Title: 2-hydroxyglutaryl-CoA dehydratase (Component A) related protein (MMP0608), Methanococcus maripaludis

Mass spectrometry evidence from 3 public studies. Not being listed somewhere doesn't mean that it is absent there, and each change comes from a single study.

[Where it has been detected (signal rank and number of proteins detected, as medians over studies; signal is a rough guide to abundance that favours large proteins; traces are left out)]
  cultured cells: rank 300 of 730 (3 studies, 290 to 450)
  cultured cells (Methanococcus maripaludis with Desulfovibrio vulgaris): rank 1100 of 3000 (1 study)

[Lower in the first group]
  HR2 coculture sample 300 vs ancestral coculture, in syntrophic coculture of Methanococcus maripaludis and Desulfovibrio vulgaris: 2.1-fold (n=5)
  HR2 coculture sample 1000 vs ancestral coculture, in syntrophic coculture of Methanococcus maripaludis and Desulfovibrio vulgaris: 1.6-fold (n=5)